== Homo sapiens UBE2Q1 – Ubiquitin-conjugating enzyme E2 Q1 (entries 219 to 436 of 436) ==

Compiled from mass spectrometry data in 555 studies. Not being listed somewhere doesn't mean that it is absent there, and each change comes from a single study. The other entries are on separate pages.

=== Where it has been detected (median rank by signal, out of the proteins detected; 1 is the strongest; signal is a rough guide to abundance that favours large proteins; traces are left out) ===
- HCT-15 cells | #3000 of 5900 (2 studies, 2300 to 3800)
- temporal cortex | #2900 of 5300 (1 study)
- skin fibroblasts | #3400 of 7300 (2 studies)
- SIG-M5 cells | #3100 of 5800 (1 study)
- MDA-MB-415 cells | #2500 of 4000 (1 study)
- SK-MEL-2 cells | #3200 of 6600 (1 study)
- A549 cells | #3400 of 7200 (17 studies, middle half 2800 to 4000)
- U2OS cells | #3300 of 6500 (12 studies, middle half 2900 to 3800)
- CD4+CCR6+ T cells | #2900 of 5000 (1 study)
- Calu-3 cells | #3500 of 7400 (2 studies, 2800 to 4200)
- tumor pericytes | #3000 of 5600 (1 study)
- microglia | #3500 of 7200 (1 study)
- peripheral blood mononuclear cells | #3200 of 6300 (3 studies, 2400 to 3600)
- AC16 cells | #3300 of 6500 (2 studies, 2500 to 4000)
- LPS141 cells | #3300 of 6600 (1 study)
- kidney | #3300 of 6400 (1 study)
- MOLT-4 cells | #3000 of 5600 (2 studies, 2900 to 3200)
- substantia nigra | #3000 of 5200 (1 study)
- DLD-1 cells | #3900 of 8900 (3 studies, 3300 to 5300)
- melanoma | #3500 of 7400 (2 studies, 3300 to 3800)
- U-87 MG cells | #3600 of 7900 (2 studies, 3000 to 4300)
- HUVEC | #3600 of 7500 (4 studies, 2300 to 3800)
- A-498 cells | #3600 of 7400 (1 study)
- MCF10A cells | #3500 of 7400 (3 studies, 2500 to 4300)
- SNU-423 cells | #3400 of 6600 (1 study)
- MDA-MB-468 cells | #3900 of 8800 (2 studies, 3600 to 4200)
- ML-2 cells | #3200 of 5800 (1 study)
- valve interstitial cells | #3600 of 7600 (1 study)
- cerebral organoids | #3600 of 7500 (3 studies, 1800 to 5100)
- HCT116 cells | #3500 of 7000 (14 studies, middle half 2600 to 3900)
- T-REx-293 cells | #3500 of 7100 (2 studies, 2800 to 4200)
- HT-1080 cells | #3900 of 8500 (2 studies, 3400 to 4300)
- A431 cells | #3700 of 7900 (3 studies, 3000 to 4600)
- dermal lymphatic endothelial cells | #2900 of 4600 (1 study)
- K562 cells | #3500 of 7000 (15 studies, middle half 2600 to 3700)
- PANC-1 cells | #3600 of 7200 (4 studies, 2700 to 4500)
- Hs 578T cells | #3100 of 5500 (1 study)
- HEL92.1.7 cells | #3200 of 5800 (1 study)
- skin | #3100 of 5400 (1 study)
- SD-1 cells | #3200 of 5700 (1 study)
- UT-7 cells | #3300 of 5900 (1 study)
- blood outgrowth endothelial cells | #3900 of 8300 (1 study)
- OV231 cells | #3600 of 7200 (1 study)
- A549 cells (Homo sapiens with Influenza A virus) | #4000 of 8600 (3 studies, 3800 to 4300)
- HCC1937 cells | #2700 of 4100 (1 study)
- colorectal tumor | #3800 of 8000 (2 studies, 3300 to 4400)
- white matter | #3600 of 6900 (1 study)
- trophoblast stem cells | #2800 of 4400 (1 study)
- BT-20 cells | #3900 of 8100 (1 study)
- SUM159PT cells | #3300 of 6000 (4 studies, 2300 to 3500)
- RS4;11 cells | #3300 of 5800 (1 study)
- bone marrow mesenchymal stromal cells | #3300 of 5800 (1 study)
- mobilized peripheral blood CD34+ cells | #4000 of 8300 (1 study)
- synovial fibroblasts | #3400 of 6000 (1 study)
- SW480 cells | #3900 of 7900 (5 studies, 3300 to 6300)
- HEL cells | #3200 of 5500 (1 study)
- Flp-In 293 cells | #3800 of 7700 (1 study)
- endothelial colony forming cells | #4000 of 8300 (1 study)
- HL-60 cells | #3300 of 5700 (3 studies, 2600 to 3300)
- SET-2 cells | #3400 of 5900 (1 study)
- HMC3 cells | #4000 of 8200 (1 study)
- KG-1a cells | #3400 of 6000 (1 study)
- SK-N-BE(2) cells (Homo sapiens with Human alphaherpesvirus 3) | #3300 of 5600 (1 study)
- hTERT RPE-1 cells | #3900 of 7800 (2 studies, 3800 to 3900)
- Caco-2 cells (Homo sapiens with Severe acute respiratory syndrome coronavirus 2) | #3200 of 5200 (3 studies, 3100 to 3500)
- monocyte-derived macrophages | #3400 of 5800 (4 studies, 3200 to 3900)
- iPSC-derived myoblasts | #3400 of 5700 (1 study)
- KM12SM cells | #3600 of 6700 (1 study)
- renal proximal tubular epithelial cells (Homo sapiens with BK polyomavirus) | #3900 of 7500 (1 study)
- ME-1 cells | #3400 of 5800 (1 study)
- exocrine pancreas | #3700 of 6700 (1 study)
- MIA PaCa-2 cells | #3600 of 6500 (6 studies, 2200 to 5000)
- OVCAR-3 cells | #4200 of 8700 (2 studies, 4100 to 4300)
- lung | #4500 of 9800 (2 studies, 4400 to 4500)
- HEK293A cells | #3000 of 4400 (1 study)
- A549-hACE2 cells (Homo sapiens with Severe acute respiratory syndrome coronavirus 2) | #3700 of 6700 (1 study)
- A549-hACE2 cells | #3700 of 6700 (1 study)
- KBM-7 cells | #4000 of 7500 (1 study)
- iPSC-derived cardiac cells | #3800 of 6800 (1 study)
- EBC-1 cells | #3800 of 7100 (1 study)
- EA.hy926 cells | #4100 of 7900 (2 studies, 4000 to 4100)
- RC-K8 cells | #4100 of 7800 (1 study)
- MEL202 R625G-DEG cells | #4100 of 7900 (1 study)
- TEX cells | #3800 of 6800 (1 study)
- A549-ACE2 cells (Homo sapiens with Severe acute respiratory syndrome-related coronavirus) | #3500 of 5700 (1 study)
- colorectal cancer organoids | #3700 of 6300 (2 studies, 3500 to 3800)
- KMS-34 cells | #3200 of 4700 (1 study)
- neural stem cells | #4200 of 8400 (2 studies, 4000 to 4500)
- BJ-5ta cells | #3700 of 6400 (1 study)
- A549-ACE2 cells (Homo sapiens with Severe acute respiratory syndrome coronavirus 2) | #3500 of 5700 (3 studies, 3200 to 4200)
- CA1 region of hippocampus | #3400 of 5300 (1 study)
- KG-1 cells | #3700 of 6000 (1 study)
- HPAC cells | #3700 of 6100 (1 study)
- OE33 cells | #3500 of 5500 (1 study)
- T24 cells | #4200 of 7700 (2 studies, 2700 to 5600)
- HaCaT cells | #4500 of 9000 (2 studies, 3900 to 5100)
- liver sinusoidal endothelial cells | #3900 of 6800 (1 study)
- SW1463 cells | #4400 of 8600 (1 study)
- blastocyst | #3600 of 5800 (1 study)
- NB4 cells | #3700 of 6000 (1 study)
- renal proximal tubular epithelial cells | #4100 of 7500 (1 study)
- OVCAR-8 cells | #3700 of 6000 (1 study)
- iPSC-derived cardiomyocytes | #4500 of 8800 (2 studies, 2200 to 6700)
- MOLM-13 cells | #3700 of 5800 (3 studies, 2200 to 5200)
- OCI-Ly1 cells | #4300 of 7900 (1 study)
- embryoid bodies | #4100 of 7200 (1 study)
- left ventricle | #4000 of 6700 (2 studies, 3500 to 4400)
- iPSC-derived retinal pigment epithelium | #4200 of 7600 (1 study)
- cerebral cortex | #3600 of 5600 (3 studies, 3000 to 4400)
- SK-OV-3 cells | #3400 of 4900 (1 study)
- CD8+ CAR-T cells | #3900 of 6400 (1 study)
- GAMG cells | #4200 of 7400 (1 study)
- glioblastoma cells | #4200 of 7200 (3 studies, 2500 to 5300)
- A549-ACE2 cells | #3700 of 5700 (3 studies, 3200 to 4300)
- gingival fibroblasts (Homo sapiens with Human alphaherpesvirus 1) | #3500 of 5200 (1 study)
- intestinal epithelial cell monolayers | #3600 of 5500 (1 study)
- OCI-AML2 cells | #3800 of 6100 (1 study)
- granulosa cells | #3700 of 5700 (1 study)
- ovarian tumor | #4400 of 8100 (2 studies, 4000 to 4900)
- SW1990 cells | #4100 of 7000 (1 study)
- bronchial epithelial cells (Homo sapiens with Severe acute respiratory syndrome coronavirus 2) | #3600 of 5400 (1 study)
- double-positive cells | #3800 of 5800 (1 study)
- blood neutrophils | #3500 of 5000 (1 study)
- SK-N-BE(2) cells | #4000 of 6600 (2 studies, 3200 to 4900)
- HepG2 cells | #4500 of 8000 (10 studies, middle half 3700 to 4900)
- SKOV3-IP1 cells | #4000 of 6300 (1 study)
- DKFZ-BT40 cells | #3800 of 5600 (1 study)
- metastatic pancreatic ductal adenocarcinoma tumor | #4200 of 7000 (1 study)
- D283 Med cells | #4900 of 9600 (1 study)
- cortical organoids | #3900 of 6100 (1 study)
- neurons | #3800 of 5800 (1 study)
- 1BR3-hTERT cells | #4300 of 7400 (1 study)
- IMR-90 cells | #4400 of 7500 (1 study)
- PEO1 cells | #4000 of 6300 (1 study)
- CD34+ hematopoietic stem/progenitor cells | #4300 of 7000 (1 study)
- bronchial epithelial cells (Homo sapiens with Severe acute respiratory syndrome-related coronavirus) | #3800 of 5400 (1 study)
- bronchial epithelial cells | #3800 of 5500 (1 study)
- ARPE-19 cells | #4700 of 8300 (1 study)
- DKFZ-BT66 cells | #3900 of 5700 (1 study)
- placenta barrier model | #4300 of 7000 (1 study)
- pancreas | #4100 of 6200 (1 study)
- testis | #3900 of 5700 (1 study)
- sperm | #4300 of 6800 (2 studies, 3300 to 5200)
- HT-29 cells | #4700 of 8300 (4 studies, 3200 to 6000)
- myocardium | #4100 of 6000 (1 study)
- iPSC-derived midbrain progenitor cells | #4300 of 6700 (1 study)
- HEK293 Flp-In cells | #4900 of 8400 (1 study)
- pericytes (Homo sapiens with Human immunodeficiency virus 1 with Severe acute respiratory syndrome coronavirus 2) | #4300 of 6500 (1 study)
- pericytes | #4300 of 6500 (1 study)
- LS180 cells | #5500 of 11000 (1 study)
- iPSC-derived macrophages | #4500 of 7200 (2 studies, 3100 to 5900)
- patient-derived tumoroids | #4300 of 6600 (1 study)
- pericytes (Homo sapiens with Severe acute respiratory syndrome coronavirus 2) | #4300 of 6500 (1 study)
- retinal pigment epithelium | #4500 of 7100 (1 study)
- QBI-293 cells | #4500 of 7000 (1 study)
- colon organoids | #4700 of 7500 (1 study)
- pancreatic neuroendocrine neoplasm | #4500 of 7000 (1 study)
- skin organoid epidermis | #4700 of 7100 (1 study)
- lentoid bodies | #5300 of 8700 (1 study)
- SU.86.86 cells | #5100 of 7900 (1 study)
- iPSC-derived neural cells | #5200 of 8300 (1 study)
- prostate cancer organoids | #4800 of 7100 (1 study)
- gastric cancer cell lines | #5000 of 7500 (1 study)

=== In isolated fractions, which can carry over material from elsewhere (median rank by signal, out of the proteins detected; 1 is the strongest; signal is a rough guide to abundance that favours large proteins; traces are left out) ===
- brain white matter, myelin | #1200 of 4600 (1 study)
- Huh7 cells, cytoplasm | #1600 of 5700 (1 study)
- fibroblasts, cytosol (Homo sapiens with Murine respirovirus) | #1700 of 5900 (1 study)
- fibroblasts, cytosol | #1800 of 6100 (1 study)

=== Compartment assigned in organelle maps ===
- cytosol | U2OS cells, NCI-H2009 cells, Flp-In 293 cells, HEK293 cells, SGBS adipocytes, SGBS preadipocytes, iNeurons, CFBE41o- cells

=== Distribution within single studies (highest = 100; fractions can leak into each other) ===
- HCC2157 cells 100, HCC1599 cells 95, MDA-MB-453 cells 81, MDA-MB-468 cells 76, down to HCC1937 cells 56
- foreskin fibroblasts 100, induced pluripotent stem cells 83, embryoid bodies 57
- PL-21 cells 100, SKM-1 cells 88, MM6 cells 84, OCI-AML3 cells 76, down to OCI-AML2 cells 32
- COR-L24 cells 100, TT cells 69, SU.86.86 cells 13, KYSE-270 cells 3
- SK-N-AS cells 100, HEK293T cells 80, CAL-33 cells 50, Jurkat cells 46
- HEK293T cells 100, U2OS cells 84, RPE1 cells 64, HCT116 cells 56
- PLC/PRF/5 cells 100, SNU-182 cells 88, Hep3B cells 86, HLF cells 75, down to HepG2 cells 29
- AsPC-1 cells 100, Panc 10.05 cells 94, PANC-1 cells 70, HPAC cells 54, down to SW1990 cells 42
- PLC/PRF/5 cells 100, SNU-182 cells 88, Hep3B cells 87, HLF cells 74, down to HepG2 cells 29
- fractions of neural stem cells: cytosol 100, whole 80, nucleus 25
- fractions of MDA-MB-231 cells: large extracellular vesicles 100, blebbisomes 37, motile vesicles 32, small extracellular vesicles 27

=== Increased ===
- 22Rv1 prostate cancer cells vs benign RWPE-1 cells, both in MEM — human 22Rv1 prostate cancer cells vs human RWPE-1 benign prostate epithelial cells — 2.3x (n=3)
- NS1 G184R vs NS1 G184 virus (S103/I106 background) — human A549 cells — 1.6x (n=6)
- NS1 G184R vs NS1 G184 virus (F103/M106 background) — human A549 cells — 1.6x (n=6)
- SARS-CoV-2 infection (24 h) vs mock — human Calu-3 cells — 1.6x (n=3)
- cortical organoids (IDMA medium) vs undifferentiated iPSCs — 10-week cortical organoids differentiated from human induced pluripotent stem cells vs human induced pluripotent stem cells (UCLiOO017-A-1 line) — 3x (n=3)
- MG132 vs DMSO in cysteine-free medium — human HEK293T cells — 1.6x (n=4)
- hepatocellular carcinoma tumor vs adjacent non-tumor tissue — liver tissue from patients with hepatocellular carcinoma — 3.4x (n=124)
- temozolomide for 6 days vs untreated — human U251 glioblastoma cells under continuous temozolomide treatment — 1.9x (n=5)
- temozolomide for 10 days vs untreated — human U251 glioblastoma cells under continuous temozolomide treatment — 1.7x (n=5)

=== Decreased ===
- CR-1-31-B (10 nM, 36 h) vs DMSO — human A375 melanoma cells — 1.5x (n=4)
- STBD1 siRNA knockdown vs control siRNA — human clear cell renal cell carcinoma (ccRCC) cell line cells — 1.9x (n=3)
- embryoid bodies vs iPSCs — embryoid bodies differentiated from human hi12 iPSCs vs human hi12 induced pluripotent stem cells — 1.4x (n=3)
- MRPS27 knockout vs wild type — human HEK293 cells — 1.7x (n=4)
- venetoclax-azacitidine resistant subline vs parental — human HL-60 acute myeloid leukemia cells — quantified only in parental (n=4)
- day 7 of differentiation vs day 0 iPSCs — human Ff-I01 iPSCs differentiated into hepatocyte-like cells in 2D culture — 1.7x (n=3)
- day 9 of differentiation vs day 0 iPSCs — human Ff-I01 iPSCs differentiated into hepatocyte-like cells in 2D culture — 1.7x (n=3)
- day 11 of differentiation vs day 0 iPSCs — human Ff-I01 iPSCs differentiated into hepatocyte-like cells in 2D culture — 2.4x (n=3)
- day 13 of differentiation vs day 0 iPSCs — human Ff-I01 iPSCs differentiated into hepatocyte-like cells in 2D culture — 2.6x (n=3); this study has 2 more such comparisons
- cisplatin-resistant vs cisplatin-sensitive — human MDA-MB-231 triple-negative breast cancer cells — 1.5x (n=3)
- day 10 vs day 1 of differentiation, with IGF1 — primary human myotubes differentiated in culture from skeletal muscle myoblasts in serum-free medium — 2.3x (n=4)
- day 59 duct-like organoids vs day 13 pancreatic progenitors — pancreatic cells differentiated in vitro from human embryonic stem cell line HUES8 — 1.3x (n=3)
- day 8 vs day 0 of neuronal induction, 2D culture — human ReNcell neural stem cells differentiated into neurons — 1.6x (n=2)
- day 18 vs day 0 of neuronal induction, 2D culture — human ReNcell neural stem cells differentiated into neurons — 1.5x (n=2)
- MVA infection with cytosine arabinoside (12 h) vs mock-infected (12 h) — PMA-differentiated human THP-1 macrophages — 1.3x (n=2)

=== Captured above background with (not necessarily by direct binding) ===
- wild-type Sec61b pull-down vs control pull-down — Sec61b pull-downs from human HEK293 cells — quantified only in Sec61b WT (n=2)
- wild-type Sec61b pull-down with ER stress-inducing drug vs control pull-down — Sec61b pull-downs from human HEK293 cells — quantified only in Sec61b WT + drug (n=2)
- non-hydrolyzable pS65-ubiquitin bait vs empty beads — affinity enrichments from human HEK293 cell extracts — quantified only in nh-pUb (n=3)
- ubiquitin pull-down vs empty beads — Strep-Tactin pull-downs from human HEK293T cell lysate — quantified only in ubiquitin (n=3)
- Flag-UBL3 pull-down vs Flag empty vector — anti-FLAG pull-downs from human MDA-MB-231 cells — quantified only in Flag-UBL3 (n=3)

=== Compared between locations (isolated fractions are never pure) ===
- nucleus vs cytosol, resting cells — Homo sapiens CD4+ T cells — 3.3x lower (n=3)
- membrane/organelle fraction vs cytosol, resting cells — Homo sapiens CD4+ T cells — 2.8x lower (n=3)
- nuclear fraction vs cytoplasmic fraction — Homo sapiens HEK293F cells — 2.3x lower (n=4)
- HepG2 cells vs PH5CH hepatocytes — Homo sapiens — 1.7x lower (n=3)
- HT-29 cells vs iPSCs — Homo sapiens — 1.3x lower (n=3)
- nucleus vs whole cell input — human neural stem cells — 2.9x lower (n=4)
- nucleus vs cytosol — human neural stem cells — 3.8x lower (n=4)

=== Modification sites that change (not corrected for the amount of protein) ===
- S394 phosphorylation (Q7Z7E8): USP7 inhibitor (2 h) vs untreated — human retinal pigment epithelial cells — 1.4x lower (n=3)
- S394 phosphorylation (Q7Z7E8): USP7 inhibitor (4 h) vs untreated — human retinal pigment epithelial cells — 1.4x lower (n=2)
- S394 phosphorylation (Q7Z7E8): okadaic acid vs untreated — human retinal pigment epithelial cells — 1.9x higher (n=3)